Os01g0231700 protein (Os01g0231700), Oryza sativa

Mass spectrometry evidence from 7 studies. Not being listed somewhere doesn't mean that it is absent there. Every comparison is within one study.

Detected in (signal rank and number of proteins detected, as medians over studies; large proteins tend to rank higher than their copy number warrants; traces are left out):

* shoot (Oryza sativa with Rhizoctonia solani)	#440 of 4300 (1 study)
* shoot	#480 of 4300 (1 study)
* seed	#630 of 6000 (1 study)
* cultured cells	#390 of 1900 (1 study)
* leaf	#880 of 7800 (3 studies, 790 to 5600)
* seedling	#800 of 4200 (1 study)

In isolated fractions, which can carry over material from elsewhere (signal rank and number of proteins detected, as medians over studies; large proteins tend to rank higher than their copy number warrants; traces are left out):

* shoot, extracellular vesicles	#420 of 3900 (1 study)
* shoot, extracellular vesicles (Oryza sativa with Rhizoctonia solani)	#400 of 3300 (1 study)
* mature grain, starch granules	#260 of 1200 (1 study)

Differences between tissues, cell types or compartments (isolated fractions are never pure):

* seed vs leaf — Oryza sativa — 1.6x higher (n=3)